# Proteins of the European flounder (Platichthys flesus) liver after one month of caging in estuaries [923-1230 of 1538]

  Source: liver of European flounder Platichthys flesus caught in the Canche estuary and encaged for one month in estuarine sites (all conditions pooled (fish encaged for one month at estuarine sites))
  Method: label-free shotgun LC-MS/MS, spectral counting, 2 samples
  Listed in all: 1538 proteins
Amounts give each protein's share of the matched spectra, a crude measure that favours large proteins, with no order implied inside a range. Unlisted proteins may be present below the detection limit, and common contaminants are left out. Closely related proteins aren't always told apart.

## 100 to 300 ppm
  NP_037585.1, cytochrome c oxidase subunit II (mitochondrion)
  rpl31, Large ribosomal subunit protein eL31
  XP_019933563.1, ribosome-binding protein 1-like, partial
  XP_019933588.1, perilipin-3-like, partial
  XP_019933596.1, hydroxysteroid dehydrogenase-like protein 2
  XP_019933623.1, APOBEC1 complementation factor-like, partial
  XP_019933655.1, protein NipSnap homolog 3B-like, partial
  XP_019933725.1, elongation factor 1-beta-like
  XP_019933798.1, arginase-1-like, partial
  XP_019933908.1, pyruvate dehydrogenase E1 component subunit beta, mitochondrial-like, partial
  XP_019934092.1, nuclear pore complex protein Nup93, partial
  XP_019934131.1, unconventional myosin-Id
  XP_019934414.1, 26S proteasome non-ATPase regulatory subunit 7
  XP_019934591.1, guanine nucleotide-binding protein G(i) subunit alpha-1
  XP_019934607.1, very long-chain acyl-CoA synthetase-like
  XP_019934643.1, pseudouridine-metabolizing bifunctional protein C1861.05-like isoform X1
  XP_019934653.1, AFG3-like protein 1
  XP_019934812.1, RNA cytidine acetyltransferase
  XP_019934819.1, DNA topoisomerase I, mitochondrial-like
  XP_019934837.1, sulfide:quinone oxidoreductase, mitochondrial
  XP_019934854.1, ADP-ribosylation factor 4-like
  XP_019934941.1, inositol oxygenase
  XP_019935014.1, proteasome subunit alpha type-1
  XP_019935535.1, monocarboxylate transporter 8-like
  XP_019935569.1, pyruvate kinase PKM-like isoform X1
  XP_019935716.1, protein phosphatase 1G isoform X1
  XP_019935990.1, delta(24)-sterol reductase
  XP_019935996.1, ras-related protein Rab-41 isoform X1
  XP_019936473.1, cytochrome P450 2J2-like
  XP_019936523.1, omega-amidase NIT2 isoform X1
  XP_019936553.1, cytochrome P450 2J5-like
  XP_019936568.1, guanine nucleotide-binding protein subunit beta-4
  XP_019936640.1, profilin-2 isoform X1
  XP_019936731.1, inosine triphosphate pyrophosphatase
  XP_019936740.1, dimethylaniline monooxygenase
  XP_019936787.1, mitochondrial import receptor subunit TOM70
  XP_019936910.1, lipoprotein lipase
  XP_019937183.1, protein AMBP-like isoform X1
  XP_019937599.1, collagen alpha-1(V) chain
  XP_019937600.1, beta-centractin
  XP_019937605.1, superkiller viralicidic activity 2-like 2
  XP_019937613.1, alpha-adducin isoform X1
  XP_019937737.1, proline dehydrogenase 1, mitochondrial-like isoform X1
  XP_019937835.1, N-acetylglucosamine-6-sulfatase-like
  XP_019937851.1, lamin-B1
  XP_019937972.1, annexin A3
  XP_019938003.1, septin-6 isoform X1
  XP_019938056.1, calcium/calmodulin-dependent protein kinase type II subunit beta isoform X1
  XP_019938266.1, GTP-binding protein SAR1b-like
  XP_019938467.1, PHD finger-like domain-containing protein 5A
  XP_019938480.1, RPE-retinal G protein-coupled receptor-like
  XP_019938561.1, UPF0505 protein C16orf62 homolog isoform X1
  XP_019939044.1, peptidyl-prolyl cis-trans isomerase A-like
  XP_019939131.1, NADPH:adrenodoxin oxidoreductase, mitochondrial
  XP_019939283.1, tumor suppressor candidate 3
  XP_019939379.1, ras GTPase-activating protein-binding protein 1
  XP_019939432.1, large neutral amino acids transporter small subunit 3-like
  XP_019939596.1, protein RRP5 homolog
  XP_019939703.1, mitochondrial dicarboxylate carrier
  XP_019939989.1, phosphoribosyl pyrophosphate synthase-associated protein 1-like isoform X1
  XP_019939993.1, transportin-2
  XP_019940487.1, probable histone deacetylase 1-B
  XP_019940516.1, vesicular integral-membrane protein VIP36
  XP_019940532.1, isoleucine--tRNA ligase, mitochondrial isoform X1
  XP_019940672.1, reticulon-1 isoform X1
  XP_019940771.1, isovaleryl-CoA dehydrogenase, mitochondrial
  XP_019941079.1, peroxiredoxin-5, mitochondrial
  XP_019941098.1, erythrocyte band 7 integral membrane protein-like
  XP_019941160.1, WD repeat-containing protein 44
  XP_019941208.1, serine/arginine-rich splicing factor 1
  XP_019941244.1, ruvB-like 2 isoform X1
  XP_019941271.1, uncharacterized protein LOC109628567
  XP_019941279.1, THO complex subunit 2
  XP_019941408.1, probable ATP-dependent RNA helicase DDX46
  XP_019941450.1, O-acetyl-ADP-ribose deacetylase MACROD1 isoform X1
  XP_019941542.1, myb-binding protein 1A
  XP_019941728.1, heterogeneous nuclear ribonucleoprotein L-like isoform X1
  XP_019941798.1, dihydrolipoyllysine-residue acetyltransferase component of pyruvate dehydrogenase complex, mitochondrial
  XP_019941845.1, annexin A6 isoform X1
  XP_019941890.1, sodium-coupled neutral amino acid transporter 3-like isoform X1
  XP_019942157.1, glutathione peroxidase 1-like
  XP_019942160.1, inositol polyphosphate 1-phosphatase
  XP_019942206.1, ATP-dependent RNA helicase DDX19B
  XP_019942358.1, actin-related protein 2/3 complex subunit 4
  XP_019942366.1, ruvB-like 1
  XP_019942534.1, interferon-induced GTP-binding protein Mx1
  XP_019942558.1, myosin regulatory light polypeptide 9
  XP_019942615.1, exportin-2
  XP_019942636.1, probable aminopeptidase NPEPL1
  XP_019942931.1, ubiquitin-like modifier-activating enzyme 5
  XP_019943246.1, leukocyte elastase inhibitor-like
  XP_019943277.1, importin-4
  XP_019943427.1, transmembrane 9 superfamily member 1
  XP_019943606.1, cytochrome P450 2G1-like
  XP_019943775.1, AP-2 complex subunit sigma isoform X1
  XP_019943823.1, cytochrome P450 2G1-like
  XP_019943961.1, ribosome maturation protein SBDS
  XP_019944346.1, cytochrome c oxidase subunit 4 isoform 2, mitochondrial-like
  XP_019944372.1, cadherin-23
  XP_019944420.1, transmembrane 9 superfamily member 4
  XP_019944471.1, chymotrypsin-like elastase family member 2A
  XP_019944761.1, TAR DNA-binding protein 43 isoform X1
  XP_019944806.1, structural maintenance of chromosomes protein 1A
  XP_019944966.1, protein RER1 isoform X1
  XP_019945030.1, spermidine synthase
  XP_019945087.1, UTP--glucose-1-phosphate uridylyltransferase
  XP_019945297.1, insulin-like growth factor 2 mRNA-binding protein 2
  XP_019945562.1, alkyldihydroxyacetonephosphate synthase, peroxisomal
  XP_019945577.1, 1-acyl-sn-glycerol-3-phosphate acyltransferase gamma-like
  XP_019945583.1, cytoplasmic dynein 1 intermediate chain 2-like isoform X1
  XP_019945592.1, desmin-like isoform X1
  XP_019945735.1, mannose-1-phosphate guanyltransferase alpha isoform X1
  XP_019945787.1, pyridoxal kinase
  XP_019945863.1, syntaxin-12-like
  XP_019945936.1, small nuclear ribonucleoprotein Sm D1
  XP_019945937.1, asparagine synthetase [glutamine-hydrolyzing] isoform X1
  XP_019945965.1, programmed cell death 6-interacting protein
  XP_019946219.1, chromobox protein homolog 3 isoform X1
  XP_019946226.1, 3-hydroxyisobutyrate dehydrogenase, mitochondrial-like
  XP_019946245.1, digestive cysteine proteinase 1-like
  XP_019946700.1, beta-1-syntrophin
  XP_019946816.1, plectin-like isoform X1
  XP_019946990.1, proteasome subunit alpha type-2
  XP_019946998.1, DDB1- and CUL4-associated factor 13
  XP_019947231.1, hyaluronan-binding protein 2-like
  XP_019947463.1, protein sel-1 homolog 1
  XP_019947551.1, phosphoacetylglucosamine mutase
  XP_019947687.1, nicotinamide phosphoribosyltransferase, partial
  XP_019947766.1, ADP-sugar pyrophosphatase
  XP_019947812.1, inosine-5'-monophosphate dehydrogenase 1b isoform X1
  XP_019948088.1, FAD synthase
  XP_019948203.1, annexin A11-like isoform X1
  XP_019948280.1, chymotrypsin-like protease CTRL-1
  XP_019948391.1, thioredoxin-dependent peroxide reductase, mitochondrial
  XP_019948875.1, ras-related GTP-binding protein C
  XP_019949040.1, regulator of chromosome condensation
  XP_019949089.1, Golgi-specific brefeldin A-resistance guanine nucleotide exchange factor 1 isoform X1
  XP_019949228.1, hexokinase-2-like
  XP_019949355.1, serine/threonine-protein phosphatase PGAM5, mitochondrial isoform X1
  XP_019949483.1, bone morphogenetic protein 1-like isoform X1
  XP_019949549.1, erlin-2
  XP_019949559.1, beta,beta-carotene 9',10'-oxygenase-like isoform X1
  XP_019949569.1, drebrin-like protein isoform X1
  XP_019949918.1, manganese-transporting ATPase 13A1
  XP_019950102.1, branched-chain-amino-acid aminotransferase, cytosolic-like isoform X2
  XP_019950366.1, coiled-coil domain-containing protein 47
  XP_019950480.1, exportin-1 isoform X1
  XP_019950553.1, alpha-2-macroglobulin-like isoform X1
  XP_019950625.1, NADPH--cytochrome P450 reductase
  XP_019950866.1, bleomycin hydrolase
  XP_019950885.1, acetolactate synthase-like protein
  XP_019951082.1, protein transport protein Sec24D
  XP_019951694.1, nuclear pore membrane glycoprotein 210 isoform X1
  XP_019951795.1, 60S ribosomal protein L32
  XP_019951936.1, RNA-binding protein 39 isoform X1
  XP_019952031.1, UPF0160 protein MYG1, mitochondrial
  XP_019952077.1, 1,25-dihydroxyvitamin D(3) 24-hydroxylase, mitochondrial
  XP_019952114.1, pyruvate dehydrogenase E1 component subunit beta, mitochondrial
  XP_019952229.1, bifunctional 3'-phosphoadenosine 5'-phosphosulfate synthase 2-like
  XP_019952437.1, dynactin subunit 2 isoform X1
  XP_019952481.1, elastase-1-like
  XP_019952778.1, heat shock 70 kDa protein 4-like
  XP_019952890.1, voltage-dependent anion-selective channel protein 1
  XP_019952982.1, superoxide dismutase
  XP_019953462.1, fibronectin type III domain-containing protein 3B
  XP_019953508.1, L-2-hydroxyglutarate dehydrogenase, mitochondrial
  XP_019953608.1, intron-binding protein aquarius isoform X1
  XP_019953766.1, lysocardiolipin acyltransferase 1
  XP_019954302.1, AP-1 complex subunit gamma-1 isoform X1
  XP_019954417.1, phenazine biosynthesis-like domain-containing protein
  XP_019954433.1, ras-related protein R-Ras2
  XP_019954467.1, retinal dehydrogenase 2
  XP_019954649.1, uncharacterized protein LOC109637003
  XP_019954723.1, DNA polymerase beta
  XP_019954821.1, UDP-glucuronosyltransferase 2A2-like
  XP_019954894.1, endoplasmic reticulum aminopeptidase 1-like isoform X1
  XP_019955137.1, sorting nexin-1
  XP_019955196.1, formimidoyltransferase-cyclodeaminase-like
  XP_019955257.1, glycerol kinase-like isoform X1
  XP_019955333.1, 40S ribosomal protein S15
  XP_019955465.1, serine-threonine kinase receptor-associated protein
  XP_019955721.1, reticulon-3-like isoform X1
  XP_019955757.1, glycogen phosphorylase, muscle form
  XP_019955815.1, histone H2A.Z
  XP_019955986.1, ubiquitin-like modifier-activating enzyme 6
  XP_019956194.1, probable ubiquitin carboxyl-terminal hydrolase FAF-X isoform X1
  XP_019956342.1, putative phospholipase B-like 2
  XP_019956582.1, S-adenosylmethionine synthase isoform X1
  XP_019956591.1, RNA-binding protein EWS isoform X1
  XP_019956630.1, pescadillo homolog
  XP_019956691.1, hydroxyacyl-coenzyme A dehydrogenase, mitochondrial
  XP_019956790.1, ras GTPase-activating protein-binding protein 2 isoform X1
  XP_019956821.1, inorganic pyrophosphatase 2, mitochondrial
  XP_019956835.1, programmed cell death protein 4-like
  XP_019957040.1, cAMP-dependent protein kinase type II-alpha regulatory subunit-like
  XP_019957128.1, hepatocyte growth factor-like protein
  XP_019957163.1, TAR DNA-binding protein 43-like isoform X1
  XP_019957243.1, uncharacterized protein LOC109638618
  XP_019957292.1, ADP-ribosylation factor-like protein 8B-A isoform X1
  XP_019957294.1, cytochrome b-c1 complex subunit 2, mitochondrial-like
  XP_019957405.1, hydroxyacylglutathione hydrolase, mitochondrial
  XP_019957433.1, RNA-binding protein with serine-rich domain 1 isoform X1
  XP_019957539.1, cadherin-2A-like
  XP_019957825.1, rho GTPase-activating protein 1
  XP_019957934.1, dipeptidyl peptidase 2
  XP_019958046.1, heterogeneous nuclear ribonucleoprotein R isoform X1
  XP_019958074.1, secretory carrier-associated membrane protein 3
  XP_019958517.1, U1 small nuclear ribonucleoprotein 70 kDa
  XP_019958561.1, mitogen-activated protein kinase 1-like
  XP_019958621.1, HHIP-like protein 1
  XP_019958637.1, acid ceramidase
  XP_019958779.1, carbonic anhydrase 1
  XP_019958962.1, adrenodoxin, mitochondrial
  XP_019959002.1, nucleolin-like
  XP_019959198.1, nuclear pore complex protein Nup205
  XP_019959249.1, coatomer subunit zeta-1-like isoform X1
  XP_019959418.1, serotransferrin
  XP_019959424.1, importin-5
  XP_019959497.1, eukaryotic translation initiation factor 3 subunit K isoform X1
  XP_019959610.1, aspartate aminotransferase, cytoplasmic-like
  XP_019959810.1, hepatocyte nuclear factor 4-alpha isoform X1
  XP_019959933.1, plectin-like isoform X1
  XP_019959965.1, serine/arginine-rich splicing factor 4-like isoform X1
  XP_019960058.1, grancalcin-like
  XP_019960060.1, nucleolar protein 58
  XP_019960091.1, adenylyl cyclase-associated protein 1-like
  XP_019960200.1, splicing factor, proline- and glutamine-rich-like isoform X1
  XP_019960522.1, glutaredoxin-3
  XP_019960546.1, translin
  XP_019960605.1, NADH dehydrogenase [ubiquinone] 1 alpha subcomplex subunit 10, mitochondrial
  XP_019960780.1, leucine-rich repeat-containing protein 59 isoform X1
  XP_019960861.1, interleukin enhancer-binding factor 2
  XP_019960998.1, splicing factor 3A subunit 1
  XP_019961267.1, transferrin receptor protein 1
  XP_019961479.1, dehydrogenase/reductase SDR family member 12, partial
  XP_019961500.1, putative L-aspartate dehydrogenase isoform X1
  XP_019961507.1, nucleoside diphosphate kinase A-like
  XP_019961617.1, UHRF1-binding protein 1-like, partial
  XP_019961793.1, syntaxin-binding protein 3, partial
  XP_019961919.1, collagen alpha-1(XII) chain-like, partial
  XP_019962047.1, pleiotropic regulator 1
  XP_019962049.1, cytochrome P450 4V2
  XP_019962084.1, rho GDP-dissociation inhibitor 2-like
  XP_019962113.1, ATP-dependent Clp protease proteolytic subunit, mitochondrial
  XP_019962115.1, nck-associated protein 1 isoform X1
  XP_019962269.1, NADH dehydrogenase [ubiquinone] iron-sulfur protein 3, mitochondrial
  XP_019962309.1, V-type proton ATPase subunit d 1
  XP_019962348.1, probable low-specificity L-threonine aldolase 2
  XP_019962548.1, high affinity copper uptake protein 1
  XP_019962756.1, NADH-cytochrome b5 reductase 3-like
  XP_019962793.1, N-fatty-acyl-amino acid synthase/hydrolase PM20D1
  XP_019962858.1, phosphatidylinositol 4-kinase type 2-alpha
  XP_019962870.1, WD repeat-containing protein 18
  XP_019962931.1, LOW QUALITY PROTEIN: thimet oligopeptidase-like
  XP_019962944.1, coronin-1B-like
  XP_019963215.1, coronin-7-like
  XP_019963226.1, developmentally-regulated GTP-binding protein 2
  XP_019963540.1, NADH dehydrogenase [ubiquinone] iron-sulfur protein 8, mitochondrial-like
  XP_019963651.1, signal recognition particle 54 kDa protein
  XP_019963662.1, SWI/SNF complex subunit SMARCC1-like, partial
  XP_019963730.1, alpha-parvin-like, partial
  XP_019963781.1, cold-inducible RNA-binding protein
  XP_019963783.1, collagen alpha-6(VI) chain, partial
  XP_019963815.1, serine/threonine-protein kinase PAK 2-like isoform X1
  XP_019964050.1, probable ATP-dependent RNA helicase DDX27
  XP_019964058.1, serine/arginine-rich splicing factor 3-like
  XP_019964208.1, primary amine oxidase, liver isozyme-like
  XP_019964580.1, small nuclear ribonucleoprotein F
  XP_019964618.1, NACHT, LRR and PYD domains-containing protein 5-like
  XP_019964785.1, transmembrane protein 214
  XP_019964883.1, proteasome activator complex subunit 3
  XP_019964915.1, cathepsin L1
  XP_019964995.1, inositol monophosphatase 1-like
  XP_019965229.1, CCAAT/enhancer-binding protein zeta
  XP_019965274.1, glucosamine-6-phosphate isomerase 1
  XP_019965306.1, cullin-9-like
  XP_019965521.1, acidic leucine-rich nuclear phosphoprotein 32 family member B-like
  XP_019965603.1, RNA-binding protein 4.1-like
  XP_019965709.1, amine oxidase [flavin-containing]
  XP_019965888.1, aldehyde dehydrogenase family 16 member A1, partial
  XP_019966168.1, CAD protein, partial
  XP_019966334.1, 40S ribosomal protein S28
  XP_019966667.1, coagulation factor X-like
  XP_019966685.1, trifunctional purine biosynthetic protein adenosine-3-like, partial
  XP_019966686.1, adseverin-like isoform X1
  XP_019967256.1, enoyl-CoA hydratase domain-containing protein 3, mitochondrial
  XP_019967281.1, protein arginine N-methyltransferase 5 isoform X1
  XP_019967406.1, Golgi reassembly-stacking protein 2-like
  XP_019967618.1, nuclear factor 7, brain-like
  XP_019967817.1, canalicular multispecific organic anion transporter 1-like, partial
  XP_019967878.1, spectrin beta chain, non-erythrocytic 1-like, partial
  XP_019967969.1, 2-oxoglutarate dehydrogenase, mitochondrial-like
  XP_019968146.1, HEAT repeat-containing protein 1-like, partial
  XP_019968225.1, talin-1-like, partial
  XP_019968408.1, tRNA-splicing ligase RtcB homolog, partial
  XP_019968411.1, creatine kinase B-type
  XP_019968486.1, src substrate cortactin-like, partial
  XP_019968764.1, cofilin-2-like, partial
  XP_019968775.1, protein SET-like, partial
  XP_019968985.1, plastin-2, partial
  XP_019969087.1, talin-1-like, partial
  XP_019969089.1, sorting nexin-6-like, partial
  XP_019969189.1, lipoamide acyltransferase component of branched-chain alpha-keto acid dehydrogenase complex, mitochondrial, partial
  XP_019969206.1, talin-1-like, partial
  XP_019969389.1, polypyrimidine tract-binding protein 1-like, partial
  XP_019969549.1, spectrin beta chain, non-erythrocytic 1-like
  XP_019969563.1, flavin-containing monooxygenase FMO GS-OX-like 3
  XP_019969569.1, major vault protein-like, partial